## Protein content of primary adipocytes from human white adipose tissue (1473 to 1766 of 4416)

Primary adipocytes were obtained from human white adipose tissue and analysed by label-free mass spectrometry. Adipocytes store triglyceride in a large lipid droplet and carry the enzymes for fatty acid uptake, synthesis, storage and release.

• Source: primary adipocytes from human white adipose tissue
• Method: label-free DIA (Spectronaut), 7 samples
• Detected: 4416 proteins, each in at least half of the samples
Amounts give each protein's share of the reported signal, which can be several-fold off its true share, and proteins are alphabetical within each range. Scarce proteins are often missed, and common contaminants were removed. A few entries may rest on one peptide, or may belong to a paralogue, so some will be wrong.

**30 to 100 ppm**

| Gene | Name |
| --- | --- |
| A2M | Alpha-2-macroglobulin |
| ABCB7 | Iron-sulfur clusters transporter ABCB7, mitochondrial |
| ABCD2 | ATP-binding cassette sub-family D member 2 |
| ABCE1 | ATP-binding cassette sub-family E member 1 |
| ABI1 | Abl interactor 1 |
| ACAD8 | Isobutyryl-CoA dehydrogenase, mitochondrial |
| ACOT9 | Acyl-coenzyme A thioesterase 9, mitochondrial |
| ADD1 | Alpha-adducin |
| ADI1 | Acireductone dioxygenase |
| ADPRS | ADP-ribosylhydrolase ARH3 |
| AGPS | Alkyldihydroxyacetonephosphate synthase, peroxisomal |
| AHSG | Alpha-2-HS-glycoprotein |
| AIDA | Axin interactor, dorsalization-associated protein |
| AKR1B1 | Aldo-keto reductase family 1 member B1 |
| ALDH1A3 | Retinaldehyde dehydrogenase 3 |
| ANKRD44 | Serine/threonine-protein phosphatase 6 regulatory ankyrin repeat subunit B |
| ANO6 | Anoctamin-6 |
| AP1B1 | AP-1 complex subunit beta-1 |
| AP2S1 | AP-2 complex subunit sigma |
| AP3M1 | AP-3 complex subunit mu-1 |
| APOM | Apolipoprotein M |
| ARHGAP17 | Rho GTPase-activating protein 17 |
| ARL8B | ADP-ribosylation factor-like protein 8B |
| ARRB1 | Beta-arrestin-1 |
| BACH1 | Transcription regulator protein BACH1 |
| BCAM | Basal cell adhesion molecule |
| BCAP29 | B-cell receptor-associated protein 29 |
| BCAT2 | Branched-chain-amino-acid aminotransferase, mitochondrial |
| BICC1 | Protein bicaudal C homolog 1 |
| C11orf54 | Ester hydrolase C11orf54 |
| C19orf12 | Protein C19orf12 |
| CA4 | Carbonic anhydrase 4 |
| CAMP | Cathelicidin antimicrobial peptide |
| CARHSP1 | Calcium-regulated heat-stable protein 1 |
| CD14 | Monocyte differentiation antigen CD14 |
| CD200 | OX-2 membrane glycoprotein |
| CD44 | CD44 antigen |
| CD46 | Membrane cofactor protein |
| CDK5RAP3 | CDK5 regulatory subunit-associated protein 3 |
| CKAP4 | Cytoskeleton-associated protein 4 |
| CLASP2 | CLIP-associating protein 2 |
| CLIP1 | CAP-Gly domain-containing linker protein 1 |
| CLPTM1 | Putative lipid scramblase CLPTM1 |
| CLPTM1L | Lipid scramblase CLPTM1L |
| CMC2 | COX assembly mitochondrial protein 2 homolog |
| CNRIP1 | CB1 cannabinoid receptor-interacting protein 1 |
| COASY | Bifunctional coenzyme A synthase |
| COL16A1 | Collagen alpha-1(XVI) chain |
| COMMD10 | COMM domain-containing protein 10 |
| COMT | Catechol O-methyltransferase |
| COPS3 | COP9 signalosome complex subunit 3 |
| COPZ1 | Coatomer subunit zeta-1 |
| COQ5 | 2-methoxy-6-polyprenyl-1,4-benzoquinol methylase, mitochondrial |
| COQ6 | Ubiquinone biosynthesis monooxygenase COQ6, mitochondrial |
| COQ7 | NADPH-dependent 3-demethoxyubiquinone 3-hydroxylase, mitochondrial |
| COX15 | Heme A synthase COX15 |
| CRYL1 | Lambda-crystallin homolog |
| CSDE1 | Cold shock domain-containing protein E1 |
| CSNK1G1 | Casein kinase I isoform gamma-1 |
| CTIF | CBP80/20-dependent translation initiation factor |
| CUTC | Copper homeostasis protein cutC homolog |
| DARS2 | Aspartate--tRNA ligase, mitochondrial |
| DCAKD | Dephospho-CoA kinase domain-containing protein |
| DCTN1 | Dynactin subunit 1 |
| DCTN4 | Dynactin subunit 4 |
| DDX6 | Probable ATP-dependent RNA helicase DDX6 |
| DHODH | Dihydroorotate dehydrogenase (quinone), mitochondrial |
| DMTN | Dematin |
| DNAJB3 | DnaJ homolog subfamily B member 3 |
| DNPEP | Aspartyl aminopeptidase |
| DNPH1 | 5-hydroxymethyl-dUMP N-hydrolase |
| DPP7 | Dipeptidyl peptidase 2 |
| DYNC1LI1 | Cytoplasmic dynein 1 light intermediate chain 1 |
| ECI2 | Enoyl-CoA delta isomerase 2 |
| EGFR | Epidermal growth factor receptor |
| EIF2B3 | Translation initiation factor eIF2B subunit gamma |
| EIF3I | Eukaryotic translation initiation factor 3 subunit I |
| EIF4A2 | Eukaryotic initiation factor 4A-II |
| EIF4G2 | Eukaryotic translation initiation factor 4 gamma 2 |
| EIF4H | Eukaryotic translation initiation factor 4H |
| ELOC | Elongin-C |
| EMC4 | ER membrane protein complex subunit 4 |
| EMC7 | Endoplasmic reticulum membrane protein complex subunit 7 |
| ENY2 | Transcription and mRNA export factor ENY2 |
| EOGT | EGF domain-specific O-linked N-acetylglucosamine transferase |
| EPHB2 | Ephrin type-B receptor 2 |
| EPS15 | Epidermal growth factor receptor substrate 15 |
| ERH | Enhancer of rudimentary homolog |
| ESYT2 | Extended synaptotagmin-2 |
| EXOC1 | Exocyst complex component 1 |
| FAHD1 | Oxaloacetate tautomerase FAHD1, mitochondrial |
| FAM98B | Protein FAM98B |
| FBXL20 | F-box/LRR-repeat protein 20 |
| FECH | Ferrochelatase, mitochondrial |
| FGG | Fibrinogen gamma chain |
| FXN | Frataxin, mitochondrial |
| G3BP1 | Ras GTPase-activating protein-binding protein 1 |
| GALM | Galactose mutarotase |
| GLRX3 | Glutaredoxin-3 |
| GMPR2 | GMP reductase 2 |
| GNAQ | Guanine nucleotide-binding protein G(q) subunit alpha |
| GNPDA2 | Glucosamine-6-phosphate deaminase 2 |
| GOT1 | Aspartate aminotransferase, cytoplasmic |
| GPX8 | Probable glutathione peroxidase 8 |
| GYG1 | Glycogenin-1 |
| H1-0 | Histone H1.0 |
| HBG1 | Hemoglobin subunit gamma-1 |
| HDGF | Hepatoma-derived growth factor |
| HLA-B | HLA class I histocompatibility antigen, B alpha chain |
| HNRNPAB | Heterogeneous nuclear ribonucleoprotein A/B |
| HNRNPH1 | Heterogeneous nuclear ribonucleoprotein H |
| HP | Haptoglobin |
| HPX | Hemopexin |
| HUWE1 | E3 ubiquitin-protein ligase HUWE1 |
| IAH1 | Isoamyl acetate-hydrolyzing esterase 1 homolog |
| IKBIP | Inhibitor of nuclear factor kappa-B kinase-interacting protein |
| IMPDH2 | Inosine-5'-monophosphate dehydrogenase 2 |
| IPO7 | Importin-7 |
| ITGA2B | Integrin alpha-IIb |
| JAGN1 | Protein jagunal homolog 1 |
| KALRN | Kalirin |
| KDSR | 3-ketodihydrosphingosine reductase |
| KHDRBS1 | KH domain-containing, RNA-binding, signal transduction-associated protein 1 |
| KIF1B | Kinesin-like protein KIF1B |
| KIF7 | Kinesin-like protein KIF7 |
| KLC1 | Kinesin light chain 1 |
| KLHL31 | Kelch-like protein 31 |
| KYAT3 | Kynurenine--oxoglutarate transaminase 3 |
| LACTB | Serine beta-lactamase-like protein LACTB, mitochondrial |
| LAIR1 | Leukocyte-associated immunoglobulin-like receptor 1 |
| LARS1 | Leucine--tRNA ligase, cytoplasmic |
| LETMD1 | LETM1 domain-containing protein 1 |
| LHPP | Phospholysine phosphohistidine inorganic pyrophosphate phosphatase |
| LIMCH1 | LIM and calponin homology domains-containing protein 1 |
| LMCD1 | LIM and cysteine-rich domains protein 1 |
| LRRC57 | Leucine-rich repeat-containing protein 57 |
| LRRC59 | Leucine-rich repeat-containing protein 59 |
| LYPLA1 | Acyl-protein thioesterase 1 |
| MAP4K4 | Mitogen-activated protein kinase kinase kinase kinase 4 |
| MAPK1 | Mitogen-activated protein kinase 1 |
| MARCO | Macrophage receptor MARCO |
| MAT2B | Methionine adenosyltransferase 2 subunit beta |
| MCTS1 | Malignant T-cell-amplified sequence 1 |
| MOGS | Mannosyl-oligosaccharide glucosidase |
| MRPS23 | Small ribosomal subunit protein mS23 |
| MRPS28 | Small ribosomal subunit protein bS1m |
| MT-ATP6 | ATP synthase F(0) complex subunit a |
| MT-CYB | Cytochrome b |
| MT-ND2 | NADH-ubiquinone oxidoreductase chain 2 |
| MTAP | S-methyl-5'-thioadenosine phosphorylase |
| MTMR2 | Phosphatidylinositol-3,5-bisphosphate 3-phosphatase MTMR2 |
| MTMR6 | Phosphatidylinositol-3,5-bisphosphate 3-phosphatase MTMR6 |
| NAP1L1 | Nucleosome assembly protein 1-like 1 |
| NAPG | Gamma-soluble NSF attachment protein |
| NBAS | NBAS subunit of NRZ tethering complex |
| NCLN | BOS complex subunit NCLN |
| NDRG2 | Protein NDRG2 |
| NDUFA10 | NADH dehydrogenase [ubiquinone] 1 alpha subcomplex subunit 10, mitochondrial |
| NDUFA3 | NADH dehydrogenase [ubiquinone] 1 alpha subcomplex subunit 3 |
| NDUFA5 | NADH dehydrogenase [ubiquinone] 1 alpha subcomplex subunit 5 |
| NDUFAF4 | NADH dehydrogenase [ubiquinone] 1 alpha subcomplex assembly factor 4 |
| NDUFB1 | NADH dehydrogenase [ubiquinone] 1 beta subcomplex subunit 1 |
| NDUFB2 | NADH dehydrogenase [ubiquinone] 1 beta subcomplex subunit 2, mitochondrial |
| NDUFB6 | NADH dehydrogenase [ubiquinone] 1 beta subcomplex subunit 6 |
| NEDD4L | E3 ubiquitin-protein ligase NEDD4-like |
| NEK9 | Serine/threonine-protein kinase Nek9 |
| NFS1 | Cysteine desulfurase |
| NHLRC2 | NHL repeat-containing protein 2 |
| NLRC3 | NLR family CARD domain-containing protein 3 |
| NME3 | Nucleoside diphosphate kinase 3 |
| NNMT | Nicotinamide N-methyltransferase |
| NOMO2 | BOS complex subunit NOMO2 |
| NOTCH2 | Neurogenic locus notch homolog protein 2 |
| NPC1 | NPC intracellular cholesterol transporter 1 |
| NT5DC1 | 5'-nucleotidase domain-containing protein 1 |
| NUDCD2 | NudC domain-containing protein 2 |
| NUDT16 | U8 snoRNA-decapping enzyme |
| OGA | Protein O-GlcNAcase |
| ORM1 | Alpha-1-acid glycoprotein 1 |
| OXSR1 | Serine/threonine-protein kinase OSR1 |
| PDCD5 | Programmed cell death protein 5 |
| PDE3B | cGMP-inhibited 3',5'-cyclic phosphodiesterase 3B |
| PEX14 | Peroxisomal membrane protein PEX14 |
| PGP | Glycerol-3-phosphate phosphatase |
| PIGK | GPI-anchor transamidase |
| PITPNB | Phosphatidylinositol transfer protein beta isoform |
| PLAAT3 | Phospholipase A and acyltransferase 3 |
| PLD3 | 5'-3' exonuclease PLD3 |
| PLPP1 | Phospholipid phosphatase 1 |
| PPIE | Peptidyl-prolyl cis-trans isomerase E |
| PPIH | Peptidyl-prolyl cis-trans isomerase H |
| PPIL1 | Peptidyl-prolyl cis-trans isomerase-like 1 |
| PPIL3 | Peptidyl-prolyl cis-trans isomerase-like 3 |
| PRKACB | cAMP-dependent protein kinase catalytic subunit beta |
| PRKDC | DNA-dependent protein kinase catalytic subunit |
| PSMC4 | 26S proteasome regulatory subunit 6B |
| PSMD10 | 26S proteasome non-ATPase regulatory subunit 10 |
| PSMD9 | 26S proteasome non-ATPase regulatory subunit 9 |
| PTBP1 | Polypyrimidine tract-binding protein 1 |
| PTDSS2 | Phosphatidylserine synthase 2 |
| PTMS | Parathymosin |
| PTP4A2 | Protein tyrosine phosphatase type IVA 2 |
| PZP | Pregnancy zone protein |
| RAB13 | Ras-related protein Rab-13 |
| RAB23 | Ras-related protein Rab-23 |
| RAB30 | Ras-related protein Rab-30 |
| RAB4B | Ras-related protein Rab-4B |
| RAB8A | Ras-related protein Rab-8A |
| RABGGTA | Geranylgeranyl transferase type-2 subunit alpha |
| RABL3 | Rab-like protein 3 |
| RANGAP1 | Ran GTPase-activating protein 1 |
| RAP2B | Ras-related protein Rap-2b |
| RASA1 | Ras GTPase-activating protein 1 |
| RECQL5 | ATP-dependent DNA helicase Q5 |
| REEP5 | Receptor expression-enhancing protein 5 |
| REEP6 | Receptor expression-enhancing protein 6 |
| ROCK2 | Rho-associated protein kinase 2 |
| RPA3 | Replication protein A 14 kDa subunit |
| RPL18A | Large ribosomal subunit protein eL20 |
| RPL19 | Large ribosomal subunit protein eL19 |
| RPL23 | Large ribosomal subunit protein uL14 |
| RPL31 | Large ribosomal subunit protein eL31 |
| RPL32 | Large ribosomal subunit protein eL32 |
| RPS17 | Small ribosomal subunit protein eS17 |
| RUFY1 | RUN and FYVE domain-containing protein 1 |
| SCAMP2 | Isoform of O15127, Secretory carrier-associated membrane protein |
| SCARB1 | Scavenger receptor class B member 1 |
| SCO1 | Protein SCO1 homolog, mitochondrial |
| SCRN1 | Secernin-1 |
| SEPTIN2 | Septin-2 |
| SERPINB9 | Serpin B9 |
| SERPING1 | Plasma protease C1 inhibitor |
| SKIC8 | Superkiller complex protein 8 |
| SLC25A22 | Mitochondrial glutamate carrier 1 |
| SLC29A1 | Equilibrative nucleoside transporter 1 |
| SLC44A2 | Choline transporter-like protein 2 |
| SMIM11 | Small integral membrane protein 11 |
| SNAP23 | Synaptosomal-associated protein 23 |
| SNRPG | Small nuclear ribonucleoprotein G |
| SNU13 | Isoform of P55769, Ribonucloprotein |
| SPRYD4 | SPRY domain-containing protein 4 |
| SRPRB | Signal recognition particle receptor subunit beta |
| SRSF7 | Serine/arginine-rich splicing factor 7 |
| SSU72 | RNA polymerase II subunit A C-terminal domain phosphatase SSU72 |
| STX11 | Syntaxin-11 |
| SUGT1 | Protein SGT1 homolog |
| SUMF2 | Inactive C-alpha-formylglycine-generating enzyme 2 |
| SUMO1 | Small ubiquitin-related modifier 1 |
| SUOX | Sulfite oxidase, mitochondrial |
| SYAP1 | Synapse-associated protein 1 |
| SYNJ2 | Synaptojanin-2 |
| TACC2 | Transforming acidic coiled-coil-containing protein 2 |
| TAF15 | TATA-binding protein-associated factor 2N |
| TANGO2 | Transport and Golgi organization protein 2 homolog |
| TARS1 | Threonine--tRNA ligase 1, cytoplasmic |
| TATDN1 | Deoxyribonuclease TATDN1 |
| TBC1D17 | TBC1 domain family member 17 |
| TFAM | Transcription factor A, mitochondrial |
| THBS1 | Thrombospondin-1 |
| TIMM13 | Mitochondrial import inner membrane translocase subunit Tim13 |
| TIMM50 | Mitochondrial import inner membrane translocase subunit TIM50 |
| TMED1 | Transmembrane emp24 domain-containing protein 1 |
| TMEM120A | Transmembrane protein 120A |
| TMEM126A | Transmembrane protein 126A |
| TMEM230 | Transmembrane protein 230 |
| TMEM33 | Transmembrane protein 33 |
| TMUB1 | Transmembrane and ubiquitin-like domain-containing protein 1 |
| TMX2 | Thioredoxin-related transmembrane protein 2 |
| TMX4 | Thioredoxin-related transmembrane protein 4 |
| TOMM40 | Mitochondrial import receptor subunit TOM40 homolog |
| TRAM1 | Translocating chain-associated membrane protein 1 |
| TRAPPC4 | Trafficking protein particle complex subunit 4 |
| TRIM25 | E3 ubiquitin/ISG15 ligase TRIM25 |
| TSPAN14 | Tetraspanin-14 |
| TTC38 | Tetratricopeptide repeat protein 38 |
| TTC7B | Tetratricopeptide repeat protein 7B |
| UBE2I | SUMO-conjugating enzyme UBC9 |
| UBE4A | Ubiquitin conjugation factor E4 A |
| UBE4B | Ubiquitin conjugation factor E4 B |
| UCHL5 | Ubiquitin carboxyl-terminal hydrolase isozyme L5 |
| UGDH | UDP-glucose 6-dehydrogenase |
| UQCR11 | Cytochrome b-c1 complex subunit 10 |
| VARS1 | Valine--tRNA ligase |
| VPS33A | Vacuolar protein sorting-associated protein 33A |
| VPS36 | Vacuolar protein-sorting-associated protein 36 |
| VTN | Vitronectin |
| WARS1 | Tryptophan--tRNA ligase, cytoplasmic |
| WDHD1 | WD repeat and HMG-box DNA-binding protein 1 |
| XPO1 | Exportin-1 |
| XPOT | Exportin-T |
| YARS1 | Tyrosine--tRNA ligase, cytoplasmic |
| YES1 | Tyrosine-protein kinase Yes |
| YIPF6 | Protein YIPF6 |
| YKT6 | Synaptobrevin homolog YKT6 |